## Aedes aegypti 5565927 – Uncharacterized protein [Q17B74]

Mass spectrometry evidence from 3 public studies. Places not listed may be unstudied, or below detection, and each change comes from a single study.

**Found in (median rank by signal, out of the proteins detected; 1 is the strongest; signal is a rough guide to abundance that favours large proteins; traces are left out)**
  Aag-2 cells (Aedes aegypti with Chikungunya virus): no. 160 of 1300 (1 study)
  Aag-2 cells: no. 210 of 1400 (1 study)
  testis (Aedes aegypti with Wolbachia pipientis): no. 340 of 2400 (1 study)
  embryo (Aedes aegypti with Wolbachia pipientis): no. 260 of 1000 (1 study)
  midgut: no. 640 of 2900 (1 study)